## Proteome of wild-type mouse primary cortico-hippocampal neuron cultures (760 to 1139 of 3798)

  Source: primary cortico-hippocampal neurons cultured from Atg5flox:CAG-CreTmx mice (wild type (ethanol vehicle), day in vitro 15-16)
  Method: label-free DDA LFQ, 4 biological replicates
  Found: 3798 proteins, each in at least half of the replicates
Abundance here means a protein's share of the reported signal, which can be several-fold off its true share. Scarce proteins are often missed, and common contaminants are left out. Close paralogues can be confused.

760. NADH dehydrogenase [ubiquinone] iron-sulfur protein 6, mitochondrial (Ndufs6)  220 ppm
761. Bifunctional purine biosynthesis protein ATIC (Atic)  220 ppm
762. Enoyl-CoA hydratase, mitochondrial (Echs1)  210 ppm
763. Large ribosomal subunit protein eL27 (Rpl27)  210 ppm
764. Eukaryotic translation initiation factor 3 subunit C (Eif3c)  210 ppm
765. Large ribosomal subunit protein uL2 (Rpl8)  210 ppm
766. Tyrosine-protein phosphatase non-receptor type 11 (Ptpn11)  210 ppm
767. AP-3 complex subunit beta-2 (Ap3b2)  210 ppm
768. Palmitoyl-protein thioesterase 1 (Ppt1)  210 ppm
769. Platelet-activating factor acetylhydrolase (Pla2g7)  210 ppm
770. 26S proteasome regulatory subunit 6A (Psmc3)  210 ppm
771. Heterogeneous nuclear ribonucleoprotein A0 (Hnrnpa0)  210 ppm
772. Sorting nexin-1 (Snx1)  210 ppm
773. Hydroxymethylglutaryl-CoA synthase, cytoplasmic (Hmgcs1)  210 ppm
774. Glucose 1,6-bisphosphate synthase (Pgm2l1)  210 ppm
775. Peptidyl-prolyl cis-trans isomerase FKBP2 (Fkbp2)  210 ppm
776. Isoleucine--tRNA ligase, cytoplasmic (Iars1)  210 ppm
777. Cytosol aminopeptidase (Lap3)  210 ppm
778. Rho-related GTP-binding protein RhoB (Rhob)  210 ppm
779. Ras-related protein Rab-5B (Rab5b)  210 ppm
780. Kinesin light chain 1 (Klc1)  210 ppm
781. Gelsolin (Gsn)  210 ppm
782. CD166 antigen (Alcam)  210 ppm
783. Plastin-2 (Lcp1)  210 ppm
784. Hypoxanthine-guanine phosphoribosyltransferase (Hprt1)  210 ppm
785. Endoplasmic reticulum resident protein 44 (Erp44)  210 ppm
786. Hydroxyacylglutathione hydrolase, mitochondrial (Hagh)  210 ppm
787. GTP:AMP phosphotransferase AK3, mitochondrial (Ak3)  210 ppm
788. Bifunctional phosphoribosylaminoimidazole carboxylase/phosphoribosylaminoimidazole succinocarboxamide synthetase (Paics)  210 ppm
789. CDGSH iron-sulfur domain-containing protein 1 (Cisd1)  210 ppm
790. ELAV-like protein 1 (Elavl1)  210 ppm
791. Neogenin (Neo1)  210 ppm
792. Transmembrane protein 43 (Tmem43)  210 ppm
793. V-type proton ATPase subunit F (Atp6v1f)  210 ppm
794. Histidine--tRNA ligase, cytoplasmic (Hars1)  210 ppm
795. Heterogeneous nuclear ribonucleoprotein A/B (Hnrnpab)  210 ppm
796. Glutamate decarboxylase 2 (Gad2)  210 ppm
797. Adapter Sh3bgrl (Sh3bgrl)  210 ppm
798. Exportin-2 (Cse1l)  210 ppm
799. NADH dehydrogenase [ubiquinone] 1 beta subcomplex subunit 9 (Ndufb9)  200 ppm
800. Catenin delta-1 (Ctnnd1)  200 ppm
801. Cytoplasmic aconitate hydratase (Aco1)  200 ppm
802. Integrin alpha-V (Itgav)  200 ppm
803. Beta-synuclein (Sncb)  200 ppm
804. UDP-N-acetylglucosamine--peptide N-acetylglucosaminyltransferase 110 kDa subunit (Ogt)  200 ppm
805. Proteasome subunit beta type-4 (Psmb4)  200 ppm
806. Uncharacterized protein KIAA1671 (Kiaa1671)  200 ppm
807. Immunoglobulin superfamily member 8 (Igsf8)  200 ppm
808. Small ribosomal subunit protein uS9 (Rps16)  200 ppm
809. Nuclear transport factor 2 (Nutf2)  200 ppm
810. Phenylalanine--tRNA ligase beta subunit (Farsb)  200 ppm
811. Protein transport protein Sec23A (Sec23a)  200 ppm
812. Neurolysin, mitochondrial (Nln)  200 ppm
813. Tryptophan--tRNA ligase, cytoplasmic (Wars1)  200 ppm
814. 26S proteasome non-ATPase regulatory subunit 12 (Psmd12)  200 ppm
815. NADH dehydrogenase [ubiquinone] 1 beta subcomplex subunit 4 (Ndufb4)  200 ppm
816. Large ribosomal subunit protein uL1 (Rpl10a)  200 ppm
817. Cadherin-2 (Cdh2)  200 ppm
818. Fatty acid-binding protein, heart (Fabp3)  200 ppm
819. Sodium-coupled neutral amino acid transporter 3 (Slc38a3)  200 ppm
820. Small ribosomal subunit protein uS17 (Rps11)  200 ppm
821. Neurexin-1 (Nrxn1)  200 ppm
822. Ran-specific GTPase-activating protein (Ranbp1)  200 ppm
823. Aminopeptidase B (Rnpep)  200 ppm
824. Proteasome activator complex subunit 1 (Psme1)  200 ppm
825. Serine/threonine-protein phosphatase PP1-beta catalytic subunit (Ppp1cb)  200 ppm
826. Large ribosomal subunit protein eL14 (Rpl14)  200 ppm
827. Protein kinase C epsilon type (Prkce)  200 ppm
828. Pregnancy zone protein (Pzp)  190 ppm
829. Nucleosome assembly protein 1-like 4 (Nap1l4)  190 ppm
830. Tight junction protein 1 (Tjp1)  190 ppm
831. Abl interactor 1 (Abi1)  190 ppm
832. Dual specificity protein phosphatase 3 (Dusp3)  190 ppm
833. Transmembrane 9 superfamily member 3 (Tm9sf3)  190 ppm
834. Secretory carrier-associated membrane protein 1 (Scamp1)  190 ppm
835. ATP-binding cassette sub-family D member 3 (Abcd3)  190 ppm
836. Inositol monophosphatase 1 (Impa1)  190 ppm
837. 3-ketoacyl-CoA thiolase, mitochondrial (Acaa2)  190 ppm
838. SLIT-ROBO Rho GTPase-activating protein 3 (Srgap3)  190 ppm
839. Adenylosuccinate synthetase isozyme 2 (Adss2)  190 ppm
840. Lysine--tRNA ligase (Kars1)  190 ppm
841. Protein kinase C gamma type (Prkcg)  190 ppm
842. ELKS/Rab6-interacting/CAST family member 1 (Erc1)  190 ppm
843. Rho GTPase-activating protein 1 (Arhgap1)  190 ppm
844. Stalled ribosome sensor GCN1 (Gcn1)  190 ppm
845. Small ribosomal subunit protein uS10 (Rps20)  190 ppm
846. Radixin (Rdx)  190 ppm
847. Protein canopy homolog 2 (Cnpy2)  190 ppm
848. Glutathione reductase, mitochondrial (Gsr)  190 ppm
849. Kinesin-like protein KIF2A (Kif2a)  190 ppm
850. Electron transfer flavoprotein-ubiquinone oxidoreductase, mitochondrial (Etfdh)  190 ppm
851. Microtubule-associated protein 1 light chain 3 beta (Map1lc3b)  190 ppm
852. Serine/threonine-protein kinase MRCK beta (Cdc42bpb)  190 ppm
853. von Willebrand factor A domain-containing protein 5A (Vwa5a)  190 ppm
854. Large ribosomal subunit protein uL13 (Rpl13a)  190 ppm
855. DnaJ homolog subfamily A member 1 (Dnaja1)  190 ppm
856. TAR DNA-binding protein 43 (Tardbp)  190 ppm
857. Alpha-soluble NSF attachment protein (Napa)  190 ppm
858. Serine/threonine-protein phosphatase 5 (Ppp5c)  190 ppm
859. Arylsulfatase B (Arsb)  190 ppm
860. ADP-ribosylation factor-like protein 3 (Arl3)  190 ppm
861. Serine/threonine-protein phosphatase 2A 56 kDa regulatory subunit epsilon isoform (Ppp2r5e)  190 ppm
862. Prelamin-A/C (Lmna)  190 ppm
863. Insulin-like growth factor-binding protein 2 (Igfbp2)  180 ppm
864. Clusterin (Clu)  180 ppm
865. Glutathione hydrolase 7 (Ggt7)  180 ppm
866. Protein NDRG4 (Ndrg4)  180 ppm
867. Hepatoma-derived growth factor (Hdgf)  180 ppm
868. ATP synthase F(1) complex subunit delta, mitochondrial (Atp5f1d)  180 ppm
869. Rho guanine nucleotide exchange factor 7 (Arhgef7)  180 ppm
870. Large ribosomal subunit protein uL15 (Rpl27a)  180 ppm
871. AP-1 complex subunit gamma-1 (Ap1g1)  180 ppm
872. Ras-related protein Rab-31 (Rab31)  180 ppm
873. Serine/threonine-protein kinase PAK 2 (Pak2)  180 ppm
874. Methylmalonate-semialdehyde/malonate-semialdehyde dehydrogenase [acylating], mitochondrial (Aldh6a1)  180 ppm
875. Secretogranin-3 (Scg3)  180 ppm
876. Lon protease homolog, mitochondrial (Lonp1)  180 ppm
877. KH domain-containing, RNA-binding, signal transduction-associated protein 1 (Khdrbs1)  180 ppm
878. E3 ubiquitin-protein ligase UBR4 (Ubr4)  180 ppm
879. Heterogeneous nuclear ribonucleoprotein F (Hnrnpf)  180 ppm
880. Amine oxidase [flavin-containing] A (Maoa)  180 ppm
881. Purine nucleoside phosphorylase (Pnp)  180 ppm
882. Receptor-type tyrosine-protein phosphatase zeta (Ptprz1)  180 ppm
883. Sorbin and SH3 domain-containing protein 2 (Sorbs2)  180 ppm
884. CD9 antigen (Cd9)  180 ppm, detected in 3 of 4
885. Methionine--tRNA ligase, cytoplasmic (Mars1)  180 ppm
886. RNA-binding protein 3 (Rbm3)  180 ppm
887. Cadherin-13 (Cdh13)  180 ppm
888. ATP synthase F(0) complex subunit e, mitochondrial (Atp5me)  180 ppm
889. Synaptobrevin homolog YKT6 (Ykt6)  180 ppm
890. Protein-L-isoaspartate(D-aspartate) O-methyltransferase (Pcmt1)  180 ppm
891. ARF GTPase-activating protein GIT1 (Git1)  180 ppm
892. Complement component 1 Q subcomponent-binding protein, mitochondrial (C1qbp)  180 ppm
893. E3 ubiquitin-protein ligase HUWE1 (Huwe1)  180 ppm
894. Leucine--tRNA ligase, cytoplasmic (Lars1)  180 ppm
895. Heat shock-related 70 kDa protein 2 (Hspa2)  180 ppm
896. Ras GTPase-activating-like protein IQGAP1 (Iqgap1)  180 ppm
897. C-terminal-binding protein 1 (Ctbp1)  180 ppm
898. Calcyclin-binding protein (Cacybp)  180 ppm
899. Isopentenyl-diphosphate Delta-isomerase 1 (Idi1)  180 ppm
900. Fermitin family homolog 2 (Fermt2)  180 ppm
901. SH3 domain-binding glutamic acid-rich-like protein 3 (Sh3bgrl3)  180 ppm
902. Insulin-degrading enzyme (Ide)  180 ppm
903. 6-phosphogluconolactonase (Pgls)  180 ppm
904. Short/branched chain specific acyl-CoA dehydrogenase, mitochondrial (Acadsb)  180 ppm
905. Na(+)/H(+) exchange regulatory cofactor NHE-RF1 (Nherf1)  170 ppm
906. Nucleosome assembly protein 1-like 1 (Nap1l1)  170 ppm
907. SLIT-ROBO Rho GTPase-activating protein 2 (Srgap2)  170 ppm
908. Eukaryotic translation initiation factor 4E (Eif4e)  170 ppm
909. Thioredoxin domain-containing protein 5 (Txndc5)  170 ppm
910. Hepatocyte growth factor-regulated tyrosine kinase substrate (Hgs)  170 ppm
911. Small ribosomal subunit protein eS19 (Rps19)  170 ppm
912. Transcriptional regulator protein Pur-beta (Purb)  170 ppm
913. PDZ and LIM domain protein 4 (Pdlim4)  170 ppm
914. Phospholipase A-2-activating protein (Plaa)  170 ppm
915. Catenin delta-2 (Ctnnd2)  170 ppm
916. Medium-chain specific acyl-CoA dehydrogenase, mitochondrial (Acadm)  170 ppm
917. Sodium- and chloride-dependent GABA transporter 1 (Slc6a1)  170 ppm
918. Voltage-dependent calcium channel subunit alpha-2/delta-1 (Cacna2d1)  170 ppm
919. Mitochondrial import inner membrane translocase subunit Tim9 (Timm9)  170 ppm
920. COP9 signalosome complex subunit 2 (Cops2)  170 ppm
921. Neurotrimin (Ntm)  170 ppm
922. Talin-2 (Tln2)  170 ppm
923. Titin (Ttn)  170 ppm
924. Cell adhesion molecule 3 (Cadm3)  170 ppm
925. Very-long-chain 3-oxoacyl-CoA reductase (Hsd17b12)  170 ppm
926. Elongin-B (Elob)  170 ppm
927. Sideroflexin-3 (Sfxn3)  170 ppm
928. Dynein light chain roadblock-type 1 (Dynlrb1)  170 ppm
929. Ragulator complex protein LAMTOR3 (Lamtor3)  170 ppm
930. Phenylalanine--tRNA ligase alpha subunit (Farsa)  170 ppm
931. ELAV-like protein 2 (Elavl2)  170 ppm, detected in 3 of 4
932. RuvB-like 2 (Ruvbl2)  160 ppm
933. Large ribosomal subunit protein eL30 (Rpl30)  160 ppm
934. Large ribosomal subunit protein eL32 (Rpl32)  160 ppm
935. Dynamin-3 (Dnm3)  160 ppm
936. Glutathione S-transferase omega-1 (Gsto1)  160 ppm
937. NADH dehydrogenase [ubiquinone] 1 beta subcomplex subunit 10 (Ndufb10)  160 ppm
938. Coronin-1B (Coro1b)  160 ppm
939. Leucine-rich repeat-containing protein 59 (Lrrc59)  160 ppm
940. Haloacid dehalogenase-like hydrolase domain-containing protein 2 (Hdhd2)  160 ppm
941. Flotillin-2 (Flot2)  160 ppm
942. Small ribosomal subunit protein eS17 (Rps17)  160 ppm
943. Microtubule-associated protein RP/EB family member 3 (Mapre3)  160 ppm
944. Large ribosomal subunit protein uL22 (Rpl17)  160 ppm
945. CD109 antigen (Cd109)  160 ppm
946. Coatomer subunit delta (Arcn1)  160 ppm
947. Serotransferrin (Tf)  160 ppm
948. Ganglioside-induced differentiation-associated protein 1-like 1 (Gdap1l1)  160 ppm
949. Programmed cell death 6-interacting protein (Pdcd6ip)  160 ppm
950. Eukaryotic translation initiation factor 3 subunit I (Eif3i)  160 ppm
951. ATPase GET3 (Get3)  160 ppm
952. ATP synthase F(1) complex subunit epsilon, mitochondrial (Atp5f1e)  160 ppm
953. Adhesion G protein-coupled receptor B3 (Adgrb3)  160 ppm, detected in 3 of 4
954. Large ribosomal subunit protein uL23 (Rpl23a)  160 ppm
955. Y-box-binding protein 1 (Ybx1)  160 ppm
956. GMP synthase [glutamine-hydrolyzing] (Gmps)  160 ppm
957. SUMO-activating enzyme subunit 2 (Uba2)  160 ppm
958. Cytochrome c oxidase subunit 7A2, mitochondrial (Cox7a2)  160 ppm
959. SPARC-like protein 1 (Sparcl1)  160 ppm
960. Importin subunit alpha-4 (Kpna3)  160 ppm
961. Calpain small subunit 1 (Capns1)  160 ppm
962. Delta-1-pyrroline-5-carboxylate dehydrogenase, mitochondrial (Aldh4a1)  160 ppm
963. Filamin-C (Flnc)  160 ppm
964. Small glutamine-rich tetratricopeptide repeat-containing protein alpha (Sgta)  160 ppm
965. RNA-binding protein FUS (Fus)  160 ppm
966. Gamma-soluble NSF attachment protein (Napg)  160 ppm
967. Guanine nucleotide-binding protein G(s) subunit alpha isoforms short (Gnas)  160 ppm
968. Sepiapterin reductase (Spr)  160 ppm
969. Serine hydrolase BPHL (Bphl)  160 ppm
970. Small ribosomal subunit protein eS28 (Rps28)  160 ppm
971. DnaJ homolog subfamily C member 5 (Dnajc5)  160 ppm
972. Glycerol-3-phosphate dehydrogenase [NAD(+)], cytoplasmic (Gpd1)  160 ppm
973. Receptor-type tyrosine-protein phosphatase delta (Ptprd)  160 ppm
974. Large ribosomal subunit protein eL34 (Rpl34)  150 ppm
975. ATP synthase F(0) complex subunit g, mitochondrial (Atp5mg)  150 ppm
976. Nascent polypeptide-associated complex subunit alpha (Naca)  150 ppm
977. Probable ATP-dependent RNA helicase DDX6 (Ddx6)  150 ppm
978. Alpha-1,3/1,6-mannosyltransferase ALG2 (Alg2)  150 ppm
979. Plexin-A1 (Plxna1)  150 ppm
980. Annexin A7 (Anxa7)  150 ppm
981. Actin-related protein 2/3 complex subunit 5 (Arpc5)  150 ppm
982. Propionyl-CoA carboxylase alpha chain, mitochondrial (Pcca)  150 ppm
983. Malectin (Mlec)  150 ppm
984. Eukaryotic translation initiation factor 3 subunit L (Eif3l)  150 ppm
985. Eukaryotic translation initiation factor 5 (Eif5)  150 ppm
986. Peroxisomal acyl-coenzyme A oxidase 1 (Acox1)  150 ppm
987. Microtubule-associated protein 1 light chain 3 alpha (Map1lc3a)  150 ppm
988. Protein NDRG1 (Ndrg1)  150 ppm
989. 5-oxoprolinase (Oplah)  150 ppm
990. NADH dehydrogenase [ubiquinone] 1 alpha subcomplex subunit 13 (Ndufa13)  150 ppm
991. NADH dehydrogenase [ubiquinone] 1 alpha subcomplex subunit 11 (Ndufa11)  150 ppm
992. Ubiquilin-2 (Ubqln2)  150 ppm
993. Ganglioside-induced differentiation-associated protein 1 (Gdap1)  150 ppm
994. Traf2 and NCK-interacting protein kinase (Tnik)  150 ppm
995. RNA transcription, translation and transport factor protein (RTRAF)  150 ppm
996. Charged multivesicular body protein 4b (Chmp4b)  150 ppm
997. Endoplasmic reticulum resident protein 29 (Erp29)  150 ppm
998. Microtubule cross-linking factor 3 (Mtcl3)  150 ppm
999. V-type proton ATPase subunit G 2 (Atp6v1g2)  150 ppm
1000. Isovaleryl-CoA dehydrogenase, mitochondrial (Ivd)  150 ppm
1001. Mitochondrial carrier homolog 2 (Mtch2)  150 ppm
1002. Lysophosphatidylserine lipase ABHD12 (Abhd12)  150 ppm
1003. Sorting and assembly machinery component 50 homolog (Samm50)  150 ppm
1004. Apoptosis inhibitor 5 (Api5)  150 ppm
1005. 5'-nucleotidase domain-containing protein 3 (Nt5dc3)  150 ppm
1006. Endoplasmic reticulum-Golgi intermediate compartment protein 1 (Ergic1)  150 ppm
1007. Guanine nucleotide-binding protein subunit alpha-11 (Gna11)  150 ppm
1008. Syntaxin-12 (Stx12)  150 ppm
1009. Caspase-3 (Casp3)  150 ppm
1010. Large ribosomal subunit protein eL13 (Rpl13)  150 ppm
1011. Large ribosomal subunit protein eL19 (Rpl19)  150 ppm
1012. Vesicle-associated membrane protein-associated protein B (Vapb)  150 ppm
1013. BAG family molecular chaperone regulator 3 (Bag3)  150 ppm
1014. SERPINE1 mRNA-binding protein 1 (Serbp1)  150 ppm
1015. Histone H1.2 (H1-2)  140 ppm
1016. V-type proton ATPase subunit D (Atp6v1d)  140 ppm
1017. Large ribosomal subunit protein eL31 (Rpl31)  140 ppm
1018. Cathepsin Z (Ctsz)  140 ppm
1019. Neutral cholesterol ester hydrolase 1 (Nceh1)  140 ppm
1020. Large ribosomal subunit protein uL6 (Rpl9)  140 ppm
1021. NPC intracellular cholesterol transporter 2 (Npc2)  140 ppm
1022. Thiosulfate sulfurtransferase (Tst)  140 ppm
1023. TP53-binding protein 1 (Tp53bp1)  140 ppm
1024. Cofilin-2 (Cfl2)  140 ppm
1025. Vacuolar protein sorting-associated protein 26A (Vps26a)  140 ppm
1026. ER membrane protein complex subunit 1 (Emc1)  140 ppm
1027. Guanine nucleotide-binding protein G(i) subunit alpha-1 (Gnai1)  140 ppm
1028. TOM1-like protein 2 (Tom1l2)  140 ppm
1029. Prefoldin subunit 6 (Pfdn6)  140 ppm
1030. Tricarboxylate transport protein, mitochondrial (Slc25a1)  140 ppm
1031. COP9 signalosome complex subunit 3 (Cops3)  140 ppm
1032. Progranulin (Grn)  140 ppm
1033. Auxilin (Dnajc6)  140 ppm
1034. Beta-arrestin-1 (Arrb1)  140 ppm
1035. Large ribosomal subunit protein eL21 (Rpl21)  140 ppm
1036. Centrosomal protein of 170 kDa (Cep170)  140 ppm
1037. Ubiquitin carboxyl-terminal hydrolase 14 (Usp14)  140 ppm
1038. Phospholipid-transporting ATPase IA (Atp8a1)  140 ppm
1039. Disks large homolog 3 (Dlg3)  140 ppm
1040. Triple functional domain protein (Trio)  140 ppm
1041. Cystatin-C (Cst3)  140 ppm
1042. Cytoplasmic dynein 1 light intermediate chain 2 (Dync1li2)  140 ppm
1043. Protein phosphatase 1 regulatory subunit 7 (Ppp1r7)  140 ppm
1044. Phosphatidylinositol-binding clathrin assembly protein (Picalm)  140 ppm
1045. Rabphilin-3A (Rph3a)  140 ppm
1046. eIF5-mimic protein 2 (Bzw1)  140 ppm
1047. Small ribosomal subunit protein uS7 (Rps5)  140 ppm
1048. Protein S100-A11 (S100a11)  140 ppm
1049. Protein phosphatase 1E (Ppm1e)  140 ppm
1050. AP-2 complex subunit sigma (Ap2s1)  140 ppm
1051. Neutral amino acid transporter A (Slc1a4)  140 ppm
1052. ATP-dependent RNA helicase DHX15 (Dhx15)  140 ppm
1053. Threonine--tRNA ligase 1, cytoplasmic (Tars1)  140 ppm
1054. Adenylosuccinate lyase (Adsl)  140 ppm
1055. MICOS complex subunit Mic19 (Chchd3)  140 ppm
1056. COP9 signalosome complex subunit 5 (Cops5)  140 ppm
1057. Lysosomal alpha-glucosidase (Gaa)  140 ppm
1058. Adapter molecule crk (Crk)  140 ppm
1059. Retinol-binding protein 1 (Rbp1)  140 ppm
1060. Mammalian ependymin-related protein 1 (Epdr1)  140 ppm
1061. Lactadherin (Mfge8)  140 ppm
1062. Dipeptidyl peptidase 3 (Dpp3)  140 ppm
1063. Ras-related protein Rab-12 (Rab12)  140 ppm
1064. WD repeat-containing protein 7 (Wdr7)  140 ppm
1065. E3 ubiquitin-protein ligase NEDD4 (Nedd4)  140 ppm
1066. Calcium/calmodulin-dependent protein kinase type II subunit gamma (Camk2g)  140 ppm
1067. NADH dehydrogenase [ubiquinone] 1 beta subcomplex subunit 7 (Ndufb7)  140 ppm
1068. Polypyrimidine tract-binding protein 2 (Ptbp2)  140 ppm
1069. Cell cycle exit and neuronal differentiation protein 1 (Cend1)  130 ppm
1070. Synaptic vesicle membrane protein VAT-1 homolog (Vat1)  130 ppm
1071. Phosphatidylinositol 5-phosphate 4-kinase type-2 beta (Pip4k2b)  130 ppm
1072. Short-chain specific acyl-CoA dehydrogenase, mitochondrial (Acads)  130 ppm
1073. Adenylyl cyclase-associated protein 2 (Cap2)  130 ppm
1074. Protein PALS2 (Pals2)  130 ppm
1075. CYFIP-related Rac1 interactor A (Cyria)  130 ppm
1076. Neurofilament light polypeptide (Nefl)  130 ppm
1077. Dystroglycan 1 (Dag1)  130 ppm
1078. 26S proteasome non-ATPase regulatory subunit 8 (Psmd8)  130 ppm
1079. Ubiquilin-1 (Ubqln1)  130 ppm
1080. Barrier-to-autointegration factor (Banf1)  130 ppm
1081. Calbindin (Calb1)  130 ppm
1082. Tubulin--tyrosine ligase-like protein 12 (Ttll12)  130 ppm
1083. Proteasome activator complex subunit 2 (Psme2)  130 ppm
1084. D-dopachrome decarboxylase (Ddt)  130 ppm
1085. Plexin-B2 (Plxnb2)  130 ppm
1086. Small ribosomal subunit protein mS35 (Mrps35)  130 ppm
1087. Transmembrane 9 superfamily member 2 (Tm9sf2)  130 ppm
1088. Eukaryotic translation initiation factor 3 subunit H (Eif3h)  130 ppm
1089. Protein NipSnap homolog 2 (Nipsnap2)  130 ppm
1090. Far upstream element-binding protein 1 (Fubp1)  130 ppm
1091. Phosphoserine phosphatase (Psph)  130 ppm
1092. Syntenin-1 (Sdcbp)  130 ppm
1093. Ras-related protein Ral-A (Rala)  130 ppm
1094. ADP-ribosylation factor 4 (Arf4)  130 ppm
1095. Large ribosomal subunit protein P1 (Rplp1)  130 ppm
1096. Serine/threonine-protein kinase mTOR (Mtor)  130 ppm
1097. Striatin (Strn)  130 ppm
1098. Glutamate--cysteine ligase regulatory subunit (Gclm)  130 ppm
1099. 2',3'-cyclic-nucleotide 3'-phosphodiesterase (Cnp)  130 ppm
1100. PH and SEC7 domain-containing protein 3 (Psd3)  130 ppm, detected in 3 of 4
1101. Chronophin (Pdxp)  130 ppm
1102. Eukaryotic peptide chain release factor subunit 1 (Etf1)  130 ppm
1103. Protein phosphatase 1 regulatory subunit 12A (Ppp1r12a)  130 ppm
1104. 3-ketoacyl-CoA thiolase A, peroxisomal (Acaa1a/Acaa1b)  130 ppm
1105. Synaptosomal-associated protein 47 (Snap47)  130 ppm
1106. Complex I assembly factor ACAD9, mitochondrial (Acad9)  130 ppm
1107. DCC-interacting protein 13-alpha (Appl1)  130 ppm
1108. BOS complex subunit NOMO1 (Nomo1)  130 ppm
1109. Kinesin-like protein KIF1A (Kif1a)  130 ppm
1110. 26S proteasome non-ATPase regulatory subunit 5 (Psmd5)  130 ppm
1111. Active breakpoint cluster region-related protein (Abr)  130 ppm
1112. Cysteine--tRNA ligase, cytoplasmic (Cars1)  130 ppm
1113. Phosphatidylinositol 3,4,5-trisphosphate-dependent Rac exchanger 1 protein (Prex1)  130 ppm
1114. Phosphatidylinositol-3-phosphatase SAC1 (Sacm1l)  130 ppm
1115. Pyridoxal kinase (Pdxk)  130 ppm
1116. Ester hydrolase C11orf54 homolog (Q91V76)  130 ppm
1117. Protein BRICK1 (Brk1)  130 ppm
1118. Alpha-internexin (Ina)  130 ppm
1119. Tumor protein D54 (Tpd52l2)  130 ppm
1120. Eukaryotic translation initiation factor 3 subunit J-A (Eif3j1/Eif3j2)  130 ppm
1121. Protein S100-A13 (S100a13)  130 ppm
1122. Pyridoxal phosphate homeostasis protein (Plpbp)  130 ppm
1123. Sorting nexin-27 (Snx27)  120 ppm
1124. Lysosome-associated membrane glycoprotein 2 (Lamp2)  120 ppm
1125. Mitochondrial import receptor subunit TOM40 homolog (Tomm40)  120 ppm
1126. Ubiquitin-like modifier-activating enzyme 5 (Uba5)  120 ppm
1127. Proteasomal ubiquitin receptor ADRM1 (Adrm1)  120 ppm
1128. Actin-related protein 2/3 complex subunit 1B (Arpc1b)  120 ppm
1129. Sodium/potassium-transporting ATPase subunit beta-3 (Atp1b3)  120 ppm
1130. Kelch-like protein 22 (Klhl22)  120 ppm
1131. Sorbin and SH3 domain-containing protein 1 (Sorbs1)  120 ppm
1132. Cullin-3 (Cul3)  120 ppm
1133. PC4 and SFRS1-interacting protein (Psip1)  120 ppm
1134. Eukaryotic translation initiation factor 3 subunit F (Eif3f)  120 ppm
1135. Caprin-1 (Caprin1)  120 ppm
1136. CB1 cannabinoid receptor-interacting protein 1 (Cnrip1)  120 ppm, detected in 3 of 4
1137. LIM zinc-binding domain-containing Nebulette (Nebl)  120 ppm
1138. Large ribosomal subunit protein uL11 (Rpl12)  120 ppm
1139. Intersectin-1 (Itsn1)  120 ppm